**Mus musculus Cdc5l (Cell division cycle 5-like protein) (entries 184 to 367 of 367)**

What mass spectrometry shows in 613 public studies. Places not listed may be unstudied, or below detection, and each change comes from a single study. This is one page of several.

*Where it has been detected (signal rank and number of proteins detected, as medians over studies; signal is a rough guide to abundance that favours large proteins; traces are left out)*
podocytes; #1400 of 3500 (1 study)
lung neutrophils; #1600 of 4000 (2 studies, 1400 to 1700)
kidney abscess (Mus musculus with Staphylococcus aureus); #1100 of 2100 (1 study)
γδT17 cells; #1900 of 6100 (1 study)
brain endothelial cells; #1700 of 4300 (5 studies, 1400 to 1900)
hippocampal CA pyramidal cell layer; #1600 of 3800 (1 study)
Paneth cells (Mus musculus with Salmonella enterica); #1700 of 4600 (1 study)
thalamus; #2400 of 8800 (1 study)
C2C12 myotubes; #1900 of 5400 (2 studies, 1600 to 2100)
cultured microglia; #2200 of 7000 (1 study)
Paneth cells; #1700 of 4600 (1 study)
cecum; #1700 of 4200 (1 study)
RIL-175 cells; #1100 of 1900 (1 study)
Hoxb8-derived neutrophils; #1600 of 3900 (1 study)
calvaria; #1800 of 4600 (1 study)
sublingual gland; #1600 of 3900 (1 study)
RAW264.7 cells (Mus musculus with Streptococcus suis); #1400 of 2800 (1 study)
Pfa1 embryonic fibroblasts; #1200 of 1900 (1 study)
lymph node fibroblastic reticular cells; #1400 of 2800 (1 study)
fetal liver HSPCs; #1600 of 3800 (1 study)
colon absorptive progenitor cells; #1100 of 1600 (1 study)
bone marrow-derived dendritic cells; #1500 of 3200 (1 study)
cancer-associated fibroblasts; #2000 of 5500 (1 study)
colon crypt stem cells; #1100 of 1600 (1 study)
Hoxb8-derived macrophages; #2000 of 5100 (2 studies, 1900 to 2100)
gonadal white adipocytes; #2400 of 7600 (1 study)
skeletal muscle; #2300 of 6500 (3 studies, 2200 to 3300)
frontal cortex; #2100 of 5400 (2 studies, 1700 to 2500)
thoracic aorta; #2500 of 7900 (1 study)
cerebral cortex; #2300 of 6300 (9 studies, middle half 2100 to 2400)
cortical cultures (Mus musculus with Human alphaherpesvirus 1); #1900 of 4100 (1 study)
activated T cells; #1400 of 2300 (1 study)
prefrontal cortex; #2200 of 5600 (4 studies, 1800 to 2700)
liver-recruited macrophages; #2000 of 4600 (1 study)
pericytes; #2100 of 5000 (1 study)
cortical astrocytes; #2400 of 6500 (1 study)
3T3-L1 adipocytes; #1600 of 3000 (1 study)
tendon; #1800 of 3600 (1 study)
colon (Mus musculus with Citrobacter rodentium); #2100 of 4700 (1 study)
brain; #2300 of 5800 (32 studies, middle half 1900 to 3000)
sciatic nerve; #2500 of 6700 (4 studies, 2200 to 4100)
astrocytes; #2600 of 6800 (2 studies, 2100 to 3100)
liver; #2300 of 5300 (66 studies, middle half 1800 to 2800)
striatum; #2500 of 6100 (6 studies, 2000 to 3600)
alveolar macrophages; #2000 of 4000 (1 study)
submandibular gland; #2000 of 3900 (1 study)
abscess interface (Mus musculus with Staphylococcus aureus); #1500 of 2200 (1 study)
hippocampal neurons; #2700 of 7300 (2 studies, 2600 to 2900)
large intestine; #2700 of 7300 (1 study)
synovial fluid cells; #1800 of 3100 (1 study)
blood myeloid cells; #2500 of 6000 (1 study)
Hepa 1-6 cells; #2500 of 6100 (2 studies, 2300 to 2800)
hippocampus; #2300 of 5100 (20 studies, middle half 2100 to 2700)
nucleus pulposus; #2100 of 4300 (1 study)
MPC3 cells; #1700 of 2500 (1 study)
splenic red pulp macrophages; #2600 of 6400 (1 study)
lens; #1800 of 3100 (2 studies, 1600 to 2000)
gastric epithelial cells; #2200 of 4400 (1 study)
kidney; #2500 of 5800 (19 studies, middle half 1900 to 2800)
reprogrammed hepatocytes; #2100 of 3800 (1 study)
heart; #2300 of 4600 (14 studies, middle half 2100 to 2600)
heart left ventricle; #2400 of 5000 (3 studies, 1800 to 2700)
dorsal root ganglion; #3000 of 7900 (3 studies, 2100 to 3600)
right ventricle; #2400 of 4800 (2 studies, 2200 to 2600)
muscle; #2000 of 3500 (2 studies, 1900 to 2200)
spleen T cells; #2000 of 3300 (1 study)
aorta; #2500 of 4800 (1 study)
calvarial osteoblasts; #2500 of 4800 (1 study)
visceral adipose tissue; #2900 of 6300 (2 studies, 1900 to 3900)
left atrium; #2700 of 5300 (2 studies, 1900 to 3500)
kidney tubules; #2900 of 6100 (2 studies, 2800 to 3000)
small intestine; #2900 of 6000 (2 studies, 2400 to 3400)
right atrium; #2800 of 5500 (2 studies, 2000 to 3700)
cortico-hippocampal neurons; #2400 of 4000 (1 study)
mixed forebrain culture; #2200 of 3300 (1 study)
circle of Willis; #2500 of 4000 (1 study)
left ventricle; #2700 of 4900 (4 studies, 2200 to 3500)
hypothalamus; #3300 of 6700 (4 studies, 2800 to 3700)
brown adipose tissue; #2800 of 4700 (5 studies, 2400 to 3600)
subcutaneous adipose tissue; #3200 of 6200 (2 studies, 2400 to 4000)
GT1-7 cells; #2500 of 3700 (1 study)
quadriceps muscle; #2700 of 4200 (2 studies, 2000 to 3400)
full-grown oocytes; #2700 of 4200 (1 study)
epididymal white adipose tissue; #2900 of 4800 (3 studies, 1900 to 5100)
adipose tissue; #3400 of 6500 (1 study)
soleus muscle; #3100 of 5000 (2 studies, 2800 to 3400)
gonadal adipose tissue; #3500 of 6400 (1 study)
nucleus accumbens; #3200 of 5400 (1 study)
subcutaneous white adipose tissue; #3500 of 6100 (3 studies, 3300 to 3600)
primary neurons; #4500 of 9200 (1 study)
glomeruli; #6500 of 9700 (1 study)

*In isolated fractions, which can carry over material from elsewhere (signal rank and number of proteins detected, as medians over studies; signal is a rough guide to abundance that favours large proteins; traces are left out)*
liver, pericentric heterochromatin; #98 of 2100 (1 study)
liver, nucleus; #120 of 2800 (1 study)
C2C12 cells, nucleus; #180 of 5800 (1 study)
forebrain excitatory neurons, nucleus; #120 of 2100 (1 study)
early differentiated embryonic stem cells, chromatin; #160 of 4200 (1 study)
embryonic stem cells, chromatin; #150 of 3400 (6 studies, 100 to 280)
embryonic stem cells, nuclear extract; #150 of 3200 (2 studies, 120 to 180)
embryonic stem cells, nucleus; #210 of 4200 (3 studies, 210 to 600)
epiblast stem cells, chromatin; #220 of 4000 (1 study)
brain, pericentric heterochromatin; #180 of 2800 (1 study)
pluripotent stem cells, chromatin; #280 of 5600 (1 study)
embryonic fibroblasts, chromatin gradient fraction 2; #170 of 1900 (1 study)
brain, nucleus; #220 of 3100 (1 study)
embryonic stem cells, mitotic chromosomes; #230 of 3100 (1 study)
embryonic fibroblasts, chromatin gradient fraction 3; #150 of 990 (1 study)
embryonic fibroblasts, chromatin gradient fraction 4; #220 of 1900 (1 study)
pachytene/diplotene/diakinesis spermatocytes, chromatin; #240 of 2000 (1 study)
leptotene/zygotene spermatocytes, chromatin; #300 of 1700 (1 study)
retina outer nuclear layer, outer nuclear layer; #480 of 3200 (1 study)
pancreas, soluble fraction; #580 of 4000 (1 study)
testis, 80S ribosomes; #340 of 1300 (1 study)
embryonic stem cells, cytosol; #550 of 3300 (1 study)
J774 macrophages, light membranes; #550 of 3100 (1 study)
stem cells, chromatin; #750 of 4600 (1 study)
retina, membranes; #720 of 4200 (1 study)
cancer-associated fibroblasts, culture medium; #650 of 3400 (1 study)
mesothelial cells, membranes; #960 of 6000 (1 study)
bone marrow, cytoplasm; #1100 of 7300 (1 study)
liver, nuclear extract; #1100 of 6500 (1 study)
hepatic stellate cells, membranes; #870 of 3900 (1 study)
liver, post-nuclear supernatant; #920 of 3800 (1 study)
bone marrow, membranes; #1400 of 8500 (1 study)
small intestinal epithelial cells, membranes; #1300 of 6400 (1 study)
bone marrow neutrophils, neutrophil extracellular traps; #1200 of 4600 (1 study)
MH-S cells, extracellular vesicles; #1200 of 4300 (1 study)
kidney, nuclear extract; #1600 of 7200 (1 study)
brain microvessels, microvascular fragments; #2200 of 9100 (1 study)
lung, nuclear extract; #2000 of 7400 (1 study)
cerebral cortex, synaptoneurosomes; #2400 of 8600 (1 study)

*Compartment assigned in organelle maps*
nucleus; liver, RAW264.7 cells
nucleus, non-chromatin; E14TG2a cells

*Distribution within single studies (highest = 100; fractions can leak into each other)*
glomerular endothelial cells 100, mesangial cells 79, podocytes 41
blastocyst 100, morula 53, 8-cell embryo 39, 4-cell embryo 27, down to MII oocytes 9
liver pericentric heterochromatin 100, liver nucleus 66, brain pericentric heterochromatin 46, brain nucleus 42
microglia 100, BV-2 cells 36, cultured microglia 23
paw skin 100, dorsal root ganglion 57, dorsal spinal cord 38, sciatic nerve 31
fractions of neural stem cells: nucleus 100, whole 26, cytosol 19
cerebellum 100, olfactory bulb 84, frontal cortex 65, tectum 52, down to septum 44

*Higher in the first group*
secreted proteins in concentrated culture supernatant of mouse 9091 pancreatic cancer cells; trametinib plus nintedanib (3 days) vs untreated: 4.3× (n=3)
secreted proteins in concentrated culture supernatant of mouse 9091 pancreatic cancer cells; trametinib plus nintedanib (7 days) vs untreated: 5× (n=3)
biceps femoris muscle of young mice; voluntary wheel running vs sedentary, female mice at ZT4: 1.7× (n=3)
blastocysts from C57BL/6J female x PWK/PhJ male mice, cultured in vitro from 8-cell embryos vs full-grown oocytes of C57BL/6J female mice; blastocyst vs full-grown oocyte: quantified only in Blastocyst (n=2)
EpCAM+ colonic epithelial cells sorted from distal colon of C57BL/6 mice; wild-type C. rodentium-attached cells (6 dpi) vs uninfected: 1.4× (n=3)
EpCAM+ colonic epithelial cells sorted from distal colon of C57BL/6 mice; CRM12 C. rodentium-attached cells (6 dpi) vs uninfected: 1.4× (n=3)
epididymal visceral white adipose tissue of mice; 8 weeks high-fat diet vs 8 weeks regular chow: quantified only in HFD 8 wk (n=5)
epididymal visceral white adipose tissue of mice; 4 weeks high-fat diet then 4 weeks chow vs 8 weeks regular chow: quantified only in HFD then chow (n=5)
oocyte-like cells (mini-oocytes) induced in culture from mouse embryonic stem cells vs fully grown oocytes collected from ovaries of mice; 4F mini-oocytes (day 21) vs in vivo fully grown oocytes: 5.3× (n=3)
oocyte-like cells (mini-oocytes) induced in culture from mouse embryonic stem cells vs fully grown oocytes collected from ovaries of mice; 8F mini-oocytes (day 21) vs in vivo fully grown oocytes: 4× (n=3)
primary hepatocytes isolated from liver of adult male C57BL/6NTac mice and 2D-cultured vs liver of adult male C57BL/6NTac mice; 24 h 2D culture of primary hepatocytes vs whole liver: 1.8× (n=8)
right ventricle of mice; Pkp2 conditional knockout vs control: 1.5× (n=5)

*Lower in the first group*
B cells purified from lymph nodes of adult C57BL/6 mice; anti-CD40 + IL-4 (40 h) vs naive: 1.5× (n=3)
B cells purified from lymph nodes of adult C57BL/6 mice; anti-IgM + IL-4 (40 h) vs naive: 1.7× (n=3)
cytoplasmic fraction of bone marrow cells from INR leukemic mice co-cultured with bone marrow endothelial cells; Compound 27 Elovl1 inhibitor (5 days) vs vehicle: 1.5× (n=3)
brain of C57BL/6J mice; 4 weeks vs 1 week of age: 1.6× (n=9)
cerebellum of adult mice; insulin glargine vs vehicle, in Atm knockout: 1.9× (n=3)
neutrophils differentiated from mouse Hoxb8 cells for 4 days vs mouse Hoxb8 cell-derived progenitors, before differentiation; day 4 neutrophils vs day 0 progenitors, control cells: 2× (n=3)
mini-gut organoids grown from mouse Lgr5+ intestinal stem cells in Matrigel; differentiated enterocyte-like state (Wnt inhibition with IWP-2) vs crypt-like state (Wnt stimulation with CHIR99021): 1.6× (n=3)
mini-gut organoids grown in Matrigel from mouse Lgr5+ intestinal stem cells; differentiated (Wnt inhibition, IWP-2) vs crypt-like (Wnt stimulation, CHIR99021): 1.7× (n=3)
kidney of C57BL/6J mice; 4 weeks vs 1 week of age: 1.7× (n=10)
mouse NIH-3T3 fibroblasts; valinomycin vs vehicle: 1.6× (n=3)
oocytes isolated from mouse ovaries; postnatal day 5 vs day 2: 1.8× (n=6)
oocytes isolated from mouse ovaries; postnatal day 15 vs day 10: 1.7× (n=6)
pancreatic islets of female mice; beta-cell Vps41 knockout vs floxed control: 1.6× (n=3)

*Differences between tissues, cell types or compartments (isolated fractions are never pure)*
Mus musculus; brain capillary fraction vs whole brain lysate: 2.3× higher (n=4)
Mus musculus; isolated brain endothelial cells vs full brain tissue: 2.6× higher (n=4)
Mus musculus; cerebellum vs frontal cortex: 1.5× higher (n=8)
Mus musculus; dentate gyrus granule cells vs CA pyramidal cells: 2× higher (n=2)
fractions of E14 mouse embryonic stem cells; nuclear extract vs cytosolic fraction: 2.6× higher (n=2)
Mus musculus nuclear extract; kidney vs liver, ZT4: 1.7× lower (n=3)
Mus musculus nuclear extract; lung vs liver, ZT7: 2.6× lower (n=3)
mouse neural stem cells; nucleus vs whole cell input: 3.9× higher (n=4)
mouse neural stem cells; nucleus vs cytosol: 5.2× higher (n=4)
Mus musculus; podocytes vs endothelial cells: 2.3× lower (n=5)
Mus musculus; outer nuclear layer vs photoreceptor segments, in control mice: 4.9× higher (n=6)
Mus musculus T-cell blasts; TIS vs parental cell lysate: 5.6× lower (n=3)
Mus musculus T-cell blasts; exosomes vs parental cell lysate: 6.7× lower (n=3)
Mus musculus T-cell blasts; TIS vs parental cell lysate: 3.6× lower (n=3)
Mus musculus T-cell blasts; exosomes vs parental cell lysate: 8.8× lower (n=3)

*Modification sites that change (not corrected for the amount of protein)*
S273 phosphorylation (Q6A068): hippocampus of adult male C57BL/6N mice; pilocarpine-induced status epilepticus vs mock treatment, both 4 h after, diazepam given to both: 1.9× lower (n=4)
S303 phosphorylation (Q6A068): mouse embryonic stem cells grown in SILAC medium; etoposide (0.5 µM, 4 h) vs untreated: 1.9× lower (n=2)
S303 phosphorylation (Q6A068): quiescent primary lung fibroblasts from mice, grown to confluence in culture; 450 mOsm/l medium vs 350 mOsm/l control, both at 37 °C: 1.5× lower (n=2)
S417 phosphorylation (Q6A068): mouse embryonic stem cells grown in SILAC medium; etoposide (0.5 µM, 4 h) vs untreated: 1.6× lower (n=2)
S726 phosphorylation (Q6A068): mouse embryonic stem cells grown in SILAC medium; etoposide (0.5 µM, 4 h) vs untreated: 1.5× lower (n=2)